## Glycine max LOC100785017 (HATPase_c domain-containing protein) [I1J675]

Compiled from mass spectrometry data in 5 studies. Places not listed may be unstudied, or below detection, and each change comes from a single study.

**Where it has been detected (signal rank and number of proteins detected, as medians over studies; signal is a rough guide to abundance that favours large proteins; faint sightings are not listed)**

- alternative protein food [rank 340 of 4300 (1 study)]
- leaf [rank 440 of 7200 (1 study)]
- root [rank 460 of 5500 (1 study)]
- leaf (Glycine max with Tetranychus urticae) [rank 420 of 840 (1 study)]
- seed [rank 1200 of 3500 (1 study)]